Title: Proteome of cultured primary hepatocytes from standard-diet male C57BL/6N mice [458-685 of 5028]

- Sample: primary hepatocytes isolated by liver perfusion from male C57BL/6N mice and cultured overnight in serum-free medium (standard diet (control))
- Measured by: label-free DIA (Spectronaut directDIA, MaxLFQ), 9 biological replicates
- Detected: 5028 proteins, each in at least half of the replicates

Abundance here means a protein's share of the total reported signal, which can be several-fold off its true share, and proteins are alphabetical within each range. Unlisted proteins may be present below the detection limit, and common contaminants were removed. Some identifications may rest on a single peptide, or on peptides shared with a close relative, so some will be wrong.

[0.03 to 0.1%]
Gene,Description
2310009B15Rik,RIKEN cDNA 2310009B15 gene
Acad11,Acyl-CoA dehydrogenase family member 11
Acly,ATP-citrate synthase
Acsm5,"Acyl-coenzyme A synthetase ACSM5, mitochondrial"
Actn4,Alpha-actinin-4
Actr3,Actin-related protein 3
Akr1d1,Aldo-keto reductase family 1 member D1
Akr7a2,Aflatoxin B1 aldehyde reductase member 2
Amdhd1,Probable imidazolonepropionase
Anapc1,Anaphase-promoting complex subunit 1
Anxa7,Annexin A7
Aox3,Aldehyde oxidase 3
Arhgdia,Rho GDP-dissociation inhibitor 1
Asap2,"Arf-GAP with SH3 domain, ANK repeat and PH domain-containing protein 2"
Aspdh,Aspartate dehydrogenase domain-containing protein
C1qbp,"Complement component 1 Q subcomponent-binding protein, mitochondrial"
Carmil1,F-actin-uncapping protein LRRC16A
Cct6a,T-complex protein 1 subunit zeta
Chdh,"Choline dehydrogenase, mitochondrial"
Cisd1,CDGSH iron-sulfur domain-containing protein 1
Clu,Clusterin
Cndp2,Cytosolic non-specific dipeptidase
Copa,Coatomer subunit alpha
Cox6a1,"Cytochrome c oxidase subunit 6A1, mitochondrial"
Ctsz,Cathepsin Z
Cyp2a5,Cytochrome P450
Cyp2d26,Cytochrome P450
Cyp2d9,Cytochrome P450 2D9
Cyp3a13,Cytochrome P450 3A13
Dbt,"Lipoamide acyltransferase component of branched-chain alpha-keto acid dehydrogenase complex, mitochondrial"
Ddt,D-dopachrome decarboxylase
Ddx3x,ATP-dependent RNA helicase DDX3X
Dlat,"Dihydrolipoyllysine-residue acetyltransferase component of pyruvate dehydrogenase complex, mitochondrial"
Ebp,"3-beta-hydroxysteroid-Delta(8),Delta(7)-isomerase"
Eci2,Enoyl-CoA delta isomerase 2
Fkbp2,Peptidyl-prolyl cis-trans isomerase FKBP2
Gatd3,"Glutamine amidotransferase-like class 1 domain-containing protein 3, mitochondrial"
Glyctk,Glycerate kinase
Gm4952,Glycine N-acyltransferase-like protein
Gsta4,Glutathione S-transferase A4
Gstt1,Glutathione S-transferase theta-1
Gstt2,Glutathione S-transferase theta-2
H1-2,Histone H1.2
H4c1,Histone H4
Hagh,"Hydroxyacylglutathione hydrolase, mitochondrial"
Has1,Hyaluronan synthase 1
Hbb-bs,Beta-globin
Hmgcl,"Hydroxymethylglutaryl-CoA lyase, mitochondrial"
Hsd17b8,(3R)-3-hydroxyacyl-CoA dehydrogenase
Hsd3b5,NADPH-dependent 3-keto-steroid reductase Hsd3b5
Kynu,Kynureninase
Ldhd,"Probable D-lactate dehydrogenase, mitochondrial"
Lman2,Vesicular integral-membrane protein VIP36
Lypla1,Acyl-protein thioesterase 1
Maob,Amine oxidase [flavin-containing] B
Mccc1,"Methylcrotonoyl-CoA carboxylase subunit alpha, mitochondrial"
Mettl26,Methyltransferase-like 26
Mogs,Mannosyl-oligosaccharide glucosidase
Mtarc1,Mitochondrial amidoxime-reducing component 1
Mup18/Mup6/Mup11,Major urinary protein 18
Mvp,Major vault protein
Naxe,NAD(P)H-hydrate epimerase
Ndufa12,NADH dehydrogenase [ubiquinone] 1 alpha subcomplex subunit 12
Ndufa2,NADH dehydrogenase [ubiquinone] 1 alpha subcomplex subunit 2
Ndufa9,"NADH dehydrogenase [ubiquinone] 1 alpha subcomplex subunit 9, mitochondrial"
Ndufb4,NADH dehydrogenase [ubiquinone] 1 beta subcomplex subunit 4
Ndufb9,NADH dehydrogenase [ubiquinone] 1 beta subcomplex subunit 9
Ndufs7,"NADH dehydrogenase [ubiquinone] iron-sulfur protein 7, mitochondrial"
Ndufv1,"NADH dehydrogenase [ubiquinone] flavoprotein 1, mitochondrial"
Nherf1,Na(+)/H(+) exchange regulatory cofactor NHE-RF1
Nipsnap3b,Protein NipSnap homolog 3B
Oat,"Ornithine aminotransferase, mitochondrial"
Park7,Parkinson disease protein 7 homolog
Pbld1,Phenazine biosynthesis-like domain-containing protein 1
Pcca,"Propionyl-CoA carboxylase alpha chain, mitochondrial"
Pdhb,"Pyruvate dehydrogenase E1 component subunit beta, mitochondrial"
Pdia5,Protein disulfide-isomerase A5
Pebp1,Phosphatidylethanolamine-binding protein 1
Pgam1,Phosphoglycerate mutase 1
Prkcsh,Glucosidase 2 subunit beta
Psma6,Proteasome subunit alpha type-6
Psmb1,Proteasome subunit beta type-1
Psmb2,Proteasome subunit beta type-2
Pzp,Pregnancy zone protein
Rpl10,Large ribosomal subunit protein uL16
Rpl23,Large ribosomal subunit protein uL14
Rpl3,Large ribosomal subunit protein uL3
Rpl35a,Large ribosomal subunit protein eL33
Rps11,Small ribosomal subunit protein uS17
Rps26,Small ribosomal subunit protein eS26
Rrbp1,Ribosome-binding protein 1
Sds,L-serine dehydratase/L-threonine deaminase
Sec14l4,SEC14-like protein 4
Selenbp1,Methanethiol oxidase
Sephs2,"Selenide, water dikinase 2"
Serpina1a,Alpha-1-antitrypsin 1-1
Shmt1,"Serine hydroxymethyltransferase, cytosolic"
Slc25a11,Mitochondrial 2-oxoglutarate/malate carrier protein
Slc25a22,Mitochondrial glutamate carrier 1
Ssr3,Translocon-associated protein subunit gamma
St13,Hsc70-interacting protein
Stip1,Stress-induced-phosphoprotein 1
Tars1,"Threonine--tRNA ligase 1, cytoplasmic"
Trap1,"Heat shock protein 75 kDa, mitochondrial"
Txndc5,Thioredoxin domain-containing protein 5
Txnl1,Thioredoxin-like protein 1
Ube2v2,Ubiquitin-conjugating enzyme E2 variant 2
Ugt3a2,UDP-glucuronosyltransferase 3A2
Urah,5-hydroxyisourate hydrolase
Vapa,Vesicle-associated membrane protein-associated protein A
Vim,Vimentin
Xdh,Xanthine dehydrogenase/oxidase
Ywhab,14-3-3 protein beta/alpha

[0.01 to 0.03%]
Gene,Name
Acp1,Low molecular weight phosphotyrosine protein phosphatase
Acsl5,Long-chain-fatty-acid--CoA ligase 5
Acy3,N-acyl-aromatic-L-amino acid amidohydrolase (carboxylate-forming)
Alad,Delta-aminolevulinic acid dehydratase
Aldh3a2,Aldehyde dehydrogenase family 3 member A2
Aldh5a1,"Succinate-semialdehyde dehydrogenase, mitochondrial"
Anp32a,Acidic leucine-rich nuclear phosphoprotein 32 family member A
Arcn1,Coatomer subunit delta
B2m,Beta-2-microglobulin
Bckdha,2-oxoisovalerate dehydrogenase subunit alpha
Bpnt1,"3'(2'),5'-bisphosphate nucleotidase 1"
Capza1,F-actin-capping protein subunit alpha
Cbs,Cystathionine beta-synthase
Cct2,T-complex protein 1 subunit beta
Cct5,T-complex protein 1 subunit epsilon
Cept1,Choline/ethanolaminephosphotransferase 1
Ces1e,Carboxylesterase 1E
Chchd3,MICOS complex subunit Mic19
Cmbl,Carboxymethylenebutenolidase homolog
Coasy,Bifunctional coenzyme A synthase
Copb2,Coatomer subunit beta'
Cpox,"Oxygen-dependent coproporphyrinogen-III oxidase, mitochondrial"
Creg1,Protein CREG1
Cyp2t4,"Cytochrome P450, family 2, subfamily t, polypeptide 4"
Cyp4a12b,Cytochrome P450 4A12B
Dpm1,Dolichol-phosphate mannosyltransferase subunit 1
Dpyd,Dihydropyrimidine dehydrogenase [NADP(+)]
Echdc2,"Enoyl-CoA hydratase domain-containing protein 2, mitochondrial"
Efhd2,EF hand domain containing 2
Eftud2,116 kDa U5 small nuclear ribonucleoprotein component
Eif2s1,Eukaryotic translation initiation factor 2 subunit 1
Endog,"Endonuclease G, mitochondrial"
Erp29,Endoplasmic reticulum resident protein 29
Erp44,Endoplasmic reticulum resident protein 44
Fabp5,Fatty acid-binding protein 5
Fdps,Farnesyl pyrophosphate synthase
Galk1,Galactokinase
Gars1,Glycine--tRNA ligase
Gc,Vitamin D-binding protein
Glo1,Lactoylglutathione lyase
Glod4,Glyoxalase domain-containing protein 4
Got1,"Aspartate aminotransferase, cytoplasmic"
Gpt2,Alanine aminotransferase 2
Gss,Glutathione synthetase
Gstm3,Glutathione S-transferase Mu 3
Gstm4,Glutathione S-transferase Mu 4
H1-4,Histone H1.4
H2-K1,"H-2 class I histocompatibility antigen, K-B alpha chain"
H2ac20/Hist2h2aa1,Histone H2A type 2-C
Hdlbp,Vigilin
Hmox1,Heme oxygenase 1
Hnrnpab,Heterogeneous nuclear ribonucleoprotein A/B
Hoga1,"4-hydroxy-2-oxoglutarate aldolase, mitochondrial"
Hp,Haptoglobin
Hsd17b2,Estradiol 17-beta-dehydrogenase 2
Hspa4,Heat shock 70 kDa protein 4
Hyou1,Hypoxia up-regulated protein 1
Iah1,Isoamyl acetate-hydrolyzing esterase 1 homolog
Idh3a,"Isocitrate dehydrogenase [NAD] subunit alpha, mitochondrial"
Ier3ip1,Immediate early response 3-interacting protein 1
Immt,MICOS complex subunit Mic60
Iqgap2,Ras GTPase-activating-like protein IQGAP2
Kyat1,Kynurenine--oxoglutarate transaminase 1
Kyat3,Kynurenine--oxoglutarate transaminase 3
Lactb2,Endoribonuclease LACTB2
Man2a1,Alpha-mannosidase 2
Mccc2,"Methylcrotonoyl-CoA carboxylase beta chain, mitochondrial"
Mmut,"Methylmalonyl-CoA mutase, mitochondrial"
Nadk2,"NAD kinase 2, mitochondrial"
Nat8f2,N-acetyltransferase family 8 member 2
Ndufa5,NADH dehydrogenase [ubiquinone] 1 alpha subcomplex subunit 5
Ndufa6,NADH dehydrogenase [ubiquinone] 1 alpha subcomplex subunit 6
Ndufb3,NADH dehydrogenase [ubiquinone] 1 beta subcomplex subunit 3
Ndufb6,NADH dehydrogenase [ubiquinone] 1 beta subcomplex subunit 6
Ndufc2,NADH dehydrogenase [ubiquinone] 1 subunit C2
Ndufs2,"NADH dehydrogenase [ubiquinone] iron-sulfur protein 2, mitochondrial"
Ndufs4,"NADH dehydrogenase [ubiquinone] iron-sulfur protein 4, mitochondrial"
Ndufs8,"NADH dehydrogenase [ubiquinone] iron-sulfur protein 8, mitochondrial"
Odf2l,Protein BCAP
Pcyox1,Prenylcysteine oxidase 1
Prodh,"Proline dehydrogenase 1, mitochondrial"
Psma2,Proteasome subunit alpha type-2
Psmd11,26S proteasome non-ATPase regulatory subunit 11
Ptbp1,Polypyrimidine tract-binding protein 1
Rab1a,Ras-related protein Rab-1A
Rars1,"Arginine--tRNA ligase, cytoplasmic"
Rpl19,Large ribosomal subunit protein eL19
Rpl21,Large ribosomal subunit protein eL21
Rpl28,Large ribosomal subunit protein eL28
Rpl32,Large ribosomal subunit protein eL32
Rpl34,Large ribosomal subunit protein eL34
Rpl39,Large ribosomal subunit protein eL39
Rpl5,Large ribosomal subunit protein uL18
Rps21,Small ribosomal subunit protein eS21
Rps5,Small ribosomal subunit protein uS7
Saa1,Serum amyloid A-1 protein
Sars1,"Serine--tRNA ligase, cytoplasmic"
Sec61b,Protein transport protein Sec61 subunit beta
Sec61g,Protein transport protein Sec61 subunit gamma
Serpina3k,"Serine (or cysteine) peptidase inhibitor, clade A, member 3K"
Set,Protein SET
Srm,Spermidine synthase
Srsf1,Serine/arginine-rich splicing factor 1
Srsf3,Serine/arginine-rich splicing factor 3
Sult1a1,Sulfotransferase
Tcp1,T-complex protein 1 subunit alpha
Tf,Serotransferrin
Timm13,Mitochondrial import inner membrane translocase subunit Tim13
Tmt1b,Thiol S-methyltransferase TMT1B
Ttpa,Alpha-tocopherol transfer protein
Tubb6,Tubulin beta-6 chain
Uba1,Ubiquitin-like modifier-activating enzyme 1
Ugt1a6,UDP-glucuronosyltransferase 1A6
Vma12,Vacuolar ATPase assembly protein VMA12
Wdr1,WD repeat-containing protein 1